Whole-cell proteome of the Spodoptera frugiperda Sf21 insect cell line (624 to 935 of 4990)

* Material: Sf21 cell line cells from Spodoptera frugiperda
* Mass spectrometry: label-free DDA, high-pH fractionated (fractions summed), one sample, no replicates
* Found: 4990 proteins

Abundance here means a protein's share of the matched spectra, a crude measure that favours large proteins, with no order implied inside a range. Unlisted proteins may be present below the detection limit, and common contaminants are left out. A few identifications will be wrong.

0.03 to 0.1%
Symbol,Protein id,Description
LOC118261980,A0A9R0CTM4,Dihydrolipoyl dehydrogenase
LOC118262911,A0A2H1WBC0,SFRICE_002781
LOC118263828,A0A9R0EG88,Exportin-5
LOC118264153,A0A9R0CXC6,Glutaminyl-peptide cyclotransferase
LOC118264679,A0A2H1W9H6,SFRICE_025813
LOC118268200,A0A9R0EA90,Protein DIS3 homolog
LOC118268825,A0A9R0E3V7,Perilipin-4 isoform X1
LOC118268831,A0A9R0D453,Uncharacterized protein LOC118268831
LOC118268857,A0A2H1VDG5,SFRICE_019526
LOC118269290,A0A9R0DW69,S-methyl-5'-thioadenosine phosphorylase
LOC118271665,A0A9R0D7N0,V-type proton ATPase subunit H isoform X1
LOC118272058,A0A2H1VPW2,non-specific serine/threonine protein kinase
LOC118272124,A0A9R0DMM1,Golgi-specific brefeldin A-resistance guanine nucleotide exchange factor 1
LOC118272351,A0A9R0D8L3,alanine transaminase
LOC118273146,A0A9R0DA39,tRNA-dihydrouridine(47) synthase
LOC118273535,A0A9R0DAI6,"Elongation factor Ts, mitochondrial"
LOC118273966,A0A9R0EEG6,Nucleolar protein 6
LOC118275776,A0A9R0DQW6,nuclear pore complex protein Nup133
LOC118276205,A0A9R0ER31,Ribosome biogenesis protein BMS1 homolog
LOC118276809,A0A9R0DFY7,CCAAT/enhancer-binding protein zeta
LOC118280357,A0A9R0DJ47,Isocitrate dehydrogenase
LOC118280396,A0A9R0E2L4,Ribosomal RNA processing protein 1 homolog
LOC118280888,A0A9R0F1D7,ribonuclease III
LOC118281639,A0A9R0DKB0,PDZ and LIM domain protein Zasp isoform X1
LOC126911517,A0A2H1V9T2,Exosome RNA helicase MTR4
SFRICE005413.2,A0A2H1VZ49,Mitochondrial import receptor subunit TOM70
SFRICE_001332,A0A2H1VG09,SFRICE_001332
SFRICE_001399,A0A2H1V4X7,SFRICE_001399
SFRICE_001665,A0A2H1VHL8,Cullin-5
SFRICE_004577,A0A2H1WSR5,SFRICE_004577
SFRICE_005946,A0A2H1VB58,SFRICE_005946
SFRICE_008953,A0A2H1VZB2,SFRICE_008953
SFRICE_012587,A0A2H1VTB7,RNA helicase
SFRICE_013160,A0A2H1WYS6,SFRICE_013160
SFRICE_021822,A0A2H1VG68,unspecific monooxygenase
SFRICE_025274,A0A2H1W0A6,SFRICE_025274
SFRICE_031227,A0A2H1X3N4,SFRICE_031227
Snf7,A0A1V0JHU9,Charged multivesicular body protein 4

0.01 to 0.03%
Gene name,Protein id,Description
A0A2H1VKH5,A0A2H1VKH5,Glycerol-3-phosphate dehydrogenase
A0A2H1WDF2,A0A2H1WDF2,Beta-catenin-like protein 1
A0A5Q0TZ03,A0A5Q0TZ03,Carboxylic ester hydrolase
LOC118261874,A0A9R0CTG2,Laminin subunit gamma-1
LOC118262120,A0A9R0CTS0,Innexin
LOC118262140,A0A9R0EE95,TraB domain-containing protein isoform X1
LOC118262160,A0A9R0E2I7,Constitutive coactivator of PPAR-gamma-like protein 1 isoform X11
LOC118262233,A0A9R0CTY8,Kelch domain-containing protein 4
LOC118262272,A0A9R0DV44,Neuropathy target esterase sws
LOC118262295,A0A2H1WWW0,Nucleolar complex protein 4 homolog
LOC118262329,A0A9R0CU51,RNA-binding protein RO60
LOC118262336,A0A9R0CU55,Eukaryotic translation initiation factor 3 subunit I
LOC118262423,A0A9R0CUE5,Uncharacterized protein CG7065 isoform X1
LOC118262427,A0A9R0EEX3,Replication factor C subunit 1
LOC118262448,A0A9R0EFJ2,Rab GTPase-activating protein 1-like isoform X1
LOC118262527,A0A2H1WPV4,Protein ROP isoform X1
LOC118262609,A0A2H1VSY6,Dolichyl-diphosphooligosaccharide--protein glycosyltransferase subunit STT3A
LOC118262666,A0A9R0CV15,Eukaryotic translation initiation factor 2A
LOC118262675,A0A2H1WXD9,COP9 signalosome complex subunit 6
LOC118262810,A0A9R0EX32,choline-phosphate cytidylyltransferase
LOC118263096,A0A9R0CVN5,GRIP and coiled-coil domain-containing protein 2 isoform X1
LOC118263240,A0A2H1VGU3,COP9 signalosome complex subunit 3
LOC118263268,A0A9R0E9J6,histone acetyltransferase
LOC118263282,A0A2H1WRS1,SFRICE_004647
LOC118263435,A0A2H1WQL7,Reticulocalbin-3
LOC118263515,A0A2H1WIB5,Double-strand break repair protein
LOC118263566,A0A9R0E8I2,Tenascin-like protein
LOC118263639,A0A9R0E9X6,Phosphorylase b kinase regulatory subunit
LOC118263664,A0A9R0F6L6,Gamma-tubulin complex component
LOC118263815,A0A2H1W710,Brain tumor protein
LOC118263912,A0A9R0EGK0,ribose-5-phosphate isomerase
LOC118263919,A0A2H1VD71,Eukaryotic translation initiation factor 3 subunit M
LOC118264017,A0A9R0EGB7,E3 ubiquitin-protein ligase RBBP6 isoform X1
LOC118264031,A0A9R0EA36,Dihydropyrimidine dehydrogenase
LOC118264033,A0A9R0CX09,Fucosyltransferase
LOC118264037,A0A2H1WRD3,Inositol-1-monophosphatase
LOC118264348,A0A2H1VPR7,Developmentally-regulated GTP-binding protein 2
LOC118264359,A0A9R0E7Z1,Nuclear pore complex protein Nup214
LOC118264522,A0A9R0EGZ4,Protein SDA1
LOC118264646,A0A9R0E7Q0,Poly(A)-specific ribonuclease PARN isoform X1
LOC118264938,A0A9R0EAD9,WD repeat and FYVE domain-containing protein 3 isoform X1
LOC118264968,A0A9R0EH09,Transportin-3
LOC118265206,A0A2H1VA11,F-ATPase delta subunit
LOC118265818,A0A9R0CZH8,Trafficking protein particle complex subunit 11
LOC118265820,A0A2H1W3L5,Proteasome subunit beta type-1
LOC118265897,A0A2H1WNJ8,Ubiquitin carboxyl-terminal hydrolase
LOC118265931,A0A9R0DP05,threonine--tRNA ligase
LOC118266110,A0A9R0DQH2,RNA polymerase II-associated protein 3
LOC118266432,A0A9R0EHW0,Leukotriene A-4 hydrolase isoform X1
LOC118266616,A0A9R0EHZ7,"Succinate-semialdehyde dehydrogenase, mitochondrial"
LOC118266703,A0A9R0D0H2,Telomere-associated protein RIF1
LOC118266796,A0A9R0D0N9,Zinc finger CCHC domain-containing protein 8 homolog
LOC118266818,A0A9R0D0T0,Transcription initiation factor TFIID subunit 2
LOC118266839,A0A2H1VH62,Serine/threonine-protein phosphatase
LOC118267339,A0A9R0D1U9,ATP-binding cassette sub-family F member 3
LOC118267392,A0A9R0EW27,"Alpha-actinin, sarcomeric"
LOC118267501,A0A9R0D243,H(+)-transporting two-sector ATPase
LOC118267903,A0A9R0DP01,tRNA (32-2'-O)-methyltransferase regulator THADA
LOC118267906,A0A9R0ETG4,Ribosome biogenesis protein BOP1 homolog
LOC118268117,A0A9R0D306,Cell division cycle and apoptosis regulator protein 1
LOC118268141,A0A2H1WUS7,Importin subunit alpha
LOC118268317,A0A9R0F2I5,Intermembrane lipid transfer protein VPS13B isoform X1
LOC118268491,A0A9R0EA72,Aldehyde dehydrogenase 1A1
LOC118268559,A0A9R0D421,RING-type E3 ubiquitin transferase
LOC118268868,A0A9R0D484,ESF1 homolog
LOC118268893,A0A2H1WBL6,AP-2 complex subunit mu
LOC118269001,A0A9R0E1Q0,RNA helicase
LOC118269043,A0A9R0E0R1,E3 ubiquitin-protein ligase
LOC118269056,A0A9R0D4D0,Probable ATP-dependent RNA helicase DDX52
LOC118269161,Q962T3,60S ribosomal protein L27
LOC118269232,A0A9R0D4N5,SWI/SNF-related matrix-associated actin-dependent regulator of chromatin subfamily A containing DEAD/H box 1 homolog
LOC118269295,A0A9R0D517,Ankyrin repeat and zinc finger domain-containing protein 1
LOC118269579,A0A2H1VK25,Translation initiation factor eIF2B subunit alpha
LOC118269633,A0A2H1WWS3,DNA replication licensing factor MCM3
LOC118269656,A0A9R0EDE3,ras GTPase-activating protein-binding protein 2
LOC118269921,A0A9R0F6R4,"Probable 2-oxoglutarate dehydrogenase E1 component DHKTD1 homolog, mitochondrial"
LOC118269935,A0A9R0EL23,phenylalanine--tRNA ligase
LOC118270237,A0A9R0EL76,Telomere length regulation protein TEL2 homolog
LOC118270255,A0A9R0D697,mitogen-activated protein kinase
LOC118270306,A0A9R0D6A8,ATP-dependent 6-phosphofructokinase
LOC118270393,A0A9R0EYQ1,4-hydroxybutyrate coenzyme A transferase
LOC118270409,A0A9R0DWA5,Atlastin-like
LOC118270414,A0A9R0DVP8,Uncharacterized protein LOC118270414
LOC118270656,A0A2H1X1Z7,Protein BCCIP homolog
LOC118270708,A0A2H1W7H4,C-terminal-binding protein isoform X1
LOC118270908,A0A9R0D6X3,Cleavage and polyadenylation specificity factor subunit 6
LOC118271172,A0A9R0D763,DNA topoisomerase
LOC118271307,A0A9R0D7I1,"Apoptosis-inducing factor 1, mitochondrial isoform X1"
LOC118271626,A0A9R0D7M6,Chromatin assembly factor 1 p55 subunit
LOC118271705,A0A2H1W9T4,Myotrophin
LOC118271755,A0A2H1WCY2,Congested-like trachea protein
LOC118272017,A0A9R0D8A3,Activating signal cointegrator 1 complex subunit 2
LOC118272049,A0A9R0ET19,Phosphodiesterase
LOC118272067,A0A9R0EUK9,Uncharacterized protein LOC118272067 isoform X1
LOC118272111,A0A2H1WWC3,"Glutaredoxin-2, mitochondrial"
LOC118272255,A0A9R0ETW6,Nuclear pore membrane glycoprotein 210
LOC118272443,A0A9R0EMA1,Structural maintenance of chromosomes protein 6
LOC118272523,A0A2H1WZB6,N-terminal amino-acid N(alpha)-acetyltransferase NatA
LOC118272608,A0A9R0EMF0,Disks large-associated protein 5 isoform X1
LOC118272713,A0A2H1V9X2,Integrin-linked protein kinase
LOC118272724,A0A9R0D9D7,Condensin complex subunit 2
LOC118273026,A0A9R0EMW1,Very long-chain fatty acid transport protein
LOC118273051,A0A2H1WQB1,Barrier-to-autointegration factor-like protein
LOC118273054,A0A2H1VQ91,Sm protein B
LOC118273103,A0A2H1W672,small monomeric GTPase
LOC118273109,A0A2H1VXR7,phosphoinositide 5-phosphatase
LOC118273178,A0A2H1WXA3,Proteasome subunit beta
LOC118273199,A0A2H1VEI1,V-type proton ATPase subunit
LOC118273201,A0A2H1WMD2,RNA helicase
LOC118273211,I7G0X7,Profilin
LOC118273300,A0A9R0DQR8,Venom dipeptidyl peptidase 4
LOC118273526,A0A9R0ENB6,"Elongation factor G, mitochondrial"
LOC118273531,A0A650AV40,"Cytochrome b-c1 complex subunit Rieske, mitochondrial"
LOC118273817,A0A9R0EAK7,AP-3 complex subunit beta
LOC118273842,A0A9R0ENI8,RNA helicase
LOC118273932,A0A2H1VQY3,"Aldehyde dehydrogenase, mitochondrial"
LOC118273972,A0A9R0EB21,Heterogeneous nuclear ribonucleoprotein 27C isoform X1
LOC118274090,A0A9R0ENS8,Tyrosine-protein phosphatase non-receptor type 9
LOC118274492,A0A9R0DTC1,1-phosphatidylinositol 4-kinase
LOC118274661,A0A9R0ENR5,Flotillin-2 isoform X1
LOC118274944,A0A9R0EXA3,N-terminal acetyltransferase B complex subunit MDM20 homolog
LOC118274965,Q8WQJ0,Large ribosomal subunit protein P2
LOC118275218,A0A9R0DST3,ATP-dependent RNA helicase
LOC118275295,A0A9R0DD71,"Ubiquinone biosynthesis monooxygenase COQ6, mitochondrial"
LOC118275395,A0A9R0DQA9,Alanine--tRNA ligase
LOC118275414,A0A9R0DDL5,Flavin reductase (NADPH)
LOC118275451,A0A9R0DDF6,Atlastin isoform X1
LOC118275614,A0A9R0DE32,Splicing factor 3B subunit 2
LOC118275652,A0A9R0EQM1,Homeobox protein prospero
LOC118275732,A0A9R0EVC6,Integrator complex subunit 1 isoform X1
LOC118275758,A0A9R0DQP8,Cystathionine beta-synthase
LOC118275880,A0A9R0DQ80,ubiquitinyl hydrolase 1
LOC118275900,A0A9R0DE77,DNA-directed RNA polymerases I and III subunit RPAC1
LOC118275970,A0A9R0DEA4,ribonucleoside-diphosphate reductase
LOC118276070,A0A9R0F6Z2,[histone H3]-dimethyl-L-lysine(9) demethylase
LOC118276101,A0A2H1VET7,Replication factor C subunit 3
LOC118276169,A0A2H1WUU5,60S ribosomal protein L26
LOC118276181,A0A9E8G712,Superoxide dismutase
LOC118276245,A0A2H1VUA5,Ribosomal protein S6 kinase
LOC118276297,A0A2H1WIL0,"Short/branched chain specific acyl-CoA dehydrogenase, mitochondrial"
LOC118276327,A0A9R0EDU3,Apoptotic protease-activating factor 1
LOC118276390,A0A9R0EQB1,Regucalcin
LOC118276442,A0A2H1VVV9,Procathepsin L
LOC118276548,A0A9R0DF67,Uncharacterized protein LOC118276548
LOC118276660,A0A9R0F1L3,glycerol kinase
LOC118276888,A0A9R0DZ46,Protein FAM98B
LOC118277058,A0A9R0DFS1,Protein DEK
LOC118277085,A0A9R0EQY1,Anillin isoform X1
LOC118277287,A0A9R0EQC3,Electron transfer flavoprotein subunit alpha
LOC118277301,A0A9R0DG24,Elongin-C
LOC118277547,A0A9R0ERY4,Nucleolar protein 9
LOC118277603,A0A9R0DS07,tRNA (cytosine(34)-C(5))-methyltransferase
LOC118277738,A0A9R0ER17,Kelch-like protein diablo
LOC118277740,A0A9R0DRX0,Uncharacterized protein LOC118277740 isoform X1
LOC118277822,A0A9R0E0S1,HEAT repeat-containing protein 5B isoform X1
LOC118277927,A0A2H1VB03,Alpha-soluble NSF attachment protein
LOC118277949,A0A9R0EQT0,Protein krasavietz
LOC118278161,A0A9R0F0N8,DE-cadherin isoform X1
LOC118278275,A0A9R0DHH9,"Very long-chain specific acyl-CoA dehydrogenase, mitochondrial"
LOC118278568,A0A2H1W5E9,Eukaryotic translation initiation factor eIF1
LOC118278570,A0A9R0E6I0,Transcription elongation regulator 1
LOC118278637,A0A9R0E6D6,WD repeat-containing protein 74
LOC118278737,A0A9R0E5S9,Insulin-degrading enzyme
LOC118278895,A0A9R0DHV2,Late histone H1-like
LOC118279119,A0A9R0DVK3,Cleavage and polyadenylation specificity factor subunit 1 isoform X1
LOC118279305,A0A9R0DWB7,Uncharacterized protein LOC118279305 isoform X1
LOC118279310,A0A9R0EZZ1,Structural maintenance of chromosomes protein 5
LOC118279320,A0A9R0EXZ9,NSFL1 cofactor p47 isoform X1
LOC118279620,A0A2H1VES3,Protein seele
LOC118279740,A0A9R0E2Y3,Nucleolar GTP-binding protein 1
LOC118279743,A0A9R0E2W7,ATP-dependent zinc metalloprotease YME1L
LOC118279795,A0A9R0DIN4,PC4 and SFRS1-interacting protein
LOC118279861,A0A2H1W6J7,Proteasome subunit beta
LOC118280027,A0A2H1W909,Protein FAM136A
LOC118280206,A0A9R0E4D1,Uncharacterized protein LOC118280206
LOC118280302,A0A9R0F125,Glycogen [starch] synthase
LOC118280343,A0A9R0F3N4,Protein dj-1beta-like
LOC118280477,A0A9R0DJ56,Nitrilase and fragile histidine triad fusion protein NitFhit
LOC118280564,A0A9R0DXX9,non-specific serine/threonine protein kinase
LOC118280575,A0A2H1VRL4,Tubulin beta chain
LOC118280647,A0A9R0DY52,carbonyl reductase (NADPH)
LOC118280924,A0A9R0ES33,LOW QUALITY PROTEIN: uncharacterized protein LOC118280924
LOC118280976,A0A9R0DJQ3,Protein HGH1 homolog
LOC118280978,A0A9R0DZA4,Catenin alpha isoform X1
LOC118280984,A0A9R0EZF7,Xaa-Pro aminopeptidase ApepP
LOC118281011,A0A9R0F2N5,Gelsolin-like isoform X1
LOC118281058,A0A2H1WZP6,Motile sperm domain-containing protein 2-like
LOC118281166,A0A9R0E043,Uncharacterized protein LOC118281166
LOC118281227,A0A9R0F285,Guanine nucleotide-binding protein-like 1
LOC118281585,A0A9R0EU52,Rab3 GTPase-activating protein regulatory subunit isoform X1
LOC118281586,A0A9R0DJZ0,Ribonucleoside-diphosphate reductase
LOC118281623,A0A9R0E200,Rapamycin-insensitive companion of mTOR
LOC118281643,A0A2H1V529,"D-2-hydroxyglutarate dehydrogenase, mitochondrial"
LOC118281703,A0A9R0DKA0,RNA helicase
LOC118281705,A0A9R0DKF2,Succinate--CoA ligase
LOC118281706,A0A9R0DKA6,DNA mismatch repair protein
LOC118281771,A0A9R0DKY3,mitogen-activated protein kinase kinase
LOC118281808,A0A9R0EYA9,NBAS subunit of NRZ tethering complex isoform X2
LOC118281813,A0A9R0DKL5,Small ribosomal subunit protein mS29
LOC118281829,A0A2H1VXS1,26S proteasome non-ATPase regulatory subunit 14
LOC118281851,A0A2H1VYM1,mRNA-capping enzyme
LOC118281911,A0A9R0DKK1,Glycogen synthase kinase-3 beta isoform X1
LOC118282034,A0A2H1WYP4,Proteasome inhibitor PI31 subunit
LOC118282112,A0A2H1W8W1,Protein sly1 homolog
LOC118282117,A0A2H1V446,procollagen-proline 4-dioxygenase
LOC126910677,A0A9R0ETS3,Piwi-like protein Ago3
LOC126910849,A0A2H1WEN3,"NADH dehydrogenase [ubiquinone] iron-sulfur protein 3, mitochondrial"
LOC126911542,A0A9R0DYJ1,"Actin, muscle-type A2-like"
LOC126912158,A0A9R0E4K8,Uncharacterized protein LOC126912158
LOC126912522,A0A2H1WG69,Growth factor receptor-bound protein 2
LOC126912940,A0A9R0F781,Nuclear pore complex protein
LOC126912971,A0A9R0F751,Phosphomannomutase
SFRICE000738.2,A0A2H1WDK6,DnaJ homolog subfamily C member 7
SFRICE010978.2,A0A2H1WVF2,SFRICE010978.2
SFRICE013253.2,A0A2H1W2W7,SFRICE013253.2
SFRICE_000565,A0A2H1WGL4,Integrin beta
SFRICE_000616,A0A2H1V134,SFRICE_000616
SFRICE_000637,A0A2H1WI66,SFRICE_000637
SFRICE_001184,A0A2H1VVK1,SFRICE_001184
SFRICE_001261,A0A2H1VD14,Armadillo repeat-containing protein 8
SFRICE_001523,A0A2H1VGH6,SFRICE_001523
SFRICE_001731,A0A2H1VE64,Exocyst complex component Sec8
SFRICE_001732,A0A2H1VCX8,SFRICE_001732
SFRICE_001858,A0A2H1V7H1,SFRICE_001858
SFRICE_002064,A0A2H1WGD4,SFRICE_002064
SFRICE_002159,A0A2H1W7K0,SFRICE_002159
SFRICE_002208,A0A2H1W7W9,Proteasome subunit alpha type
SFRICE_002289,A0A2H1WPJ2,SFRICE_002289
SFRICE_002349,A0A2H1X1V6,Probable Ufm1-specific protease 2
SFRICE_002402,A0A2H1VAA4,Ubiquitin carboxyl-terminal hydrolase
SFRICE_002473,A0A2H1VLK1,Syntaxin-18
SFRICE_002544,A0A2H1WZ26,SFRICE_002544
SFRICE_002832,A0A2H1VER6,Elongator complex protein 3
SFRICE_003045,A0A2H1UZY8,Pre-rRNA-processing protein TSR1 homolog
SFRICE_003851,A0A2H1VWP9,SFRICE_003851
SFRICE_003942,A0A2H1VDY7,RNA helicase
SFRICE_004269,A0A2H1VTJ1,SFRICE_004269
SFRICE_004844,A0A2H1WD00,Peroxisomal ATPase PEX6
SFRICE_005363,A0A2H1WP35,Large ribosomal subunit protein eL21
SFRICE_005598,A0A2H1V7Z6,SFRICE_005598
SFRICE_005648,A0A2H1WX14,Dolichyl-diphosphooligosaccharide--protein glycosyltransferase 48 kDa subunit
SFRICE_005723,A0A2H1VHG3,Methylated-DNA--protein-cysteine methyltransferase
SFRICE_006171,A0A2H1V3E2,Cap-specific mRNA (nucleoside-2'-O-)-methyltransferase 1
SFRICE_006183,A0A2H1WY01,Replication protein A subunit
SFRICE_007001,A0A2H1WKD7,RNA helicase
SFRICE_007043,A0A2H1WUB1,E3 ubiquitin-protein ligase BRE1
SFRICE_007347,A0A2H1V364,SFRICE_007347
SFRICE_007514,A0A2H1V310,"3-hydroxyisobutyryl-CoA hydrolase, mitochondrial"
SFRICE_008036,A0A2H1VKH2,Mitochondrial import inner membrane translocase subunit TIM44
SFRICE_008620,A0A2H1VCZ9,SFRICE_008620
SFRICE_008717,A0A2H1VZC4,"L-2-hydroxyglutarate dehydrogenase, mitochondrial"
SFRICE_008856,A0A2H1WTR0,Sorbitol dehydrogenase
SFRICE_008869,A0A2H1X3B0,SFRICE_008869
SFRICE_009594,A0A2H1VG95,"Trans-1,2-dihydrobenzene-1,2-diol dehydrogenase"
SFRICE_010549,A0A2H1W6N9,SFRICE_010549
SFRICE_012523,A0A2H1V253,3-hydroxyisobutyrate dehydrogenase
SFRICE_012620,A0A2H1W9Q5,Dihydropteridine reductase
SFRICE_013335,A0A2H1W153,DNA-(apurinic or apyrimidinic site) endonuclease
SFRICE_013513,A0A2H1VU62,Glucosamine-6-phosphate isomerase
SFRICE_014541,A0A2H1VJI6,SFRICE_014541
SFRICE_015183,A0A2H1WNI5,SFRICE_015183
SFRICE_016791,A0A2H1WSU2,Small ribosomal subunit protein uS10
SFRICE_017896,A0A2H1W682,SFRICE_017896
SFRICE_018338,A0A2H1W7A6,SFRICE_018338
SFRICE_019030,A0A2H1VR60,SFRICE_019030
SFRICE_019075,A0A2H1W0F9,SFRICE_019075
SFRICE_020427,A0A2H1WH17,SFRICE_020427
SFRICE_021841,A0A2H1W0Y8,SFRICE_021841
SFRICE_022541,A0A2H1WHD1,SFRICE_022541
SFRICE_023777,A0A2H1WZ65,Polypeptide N-acetylgalactosaminyltransferase
SFRICE_023926,A0A2H1WMJ3,non-specific serine/threonine protein kinase
SFRICE_024757,A0A2H1VQL1,SFRICE_024757
SFRICE_030091,A0A2H1V2V3,SFRICE_030091
Vps28,A0A1V0JHV2,Vacuolar protein sorting-associated protein 28 homolog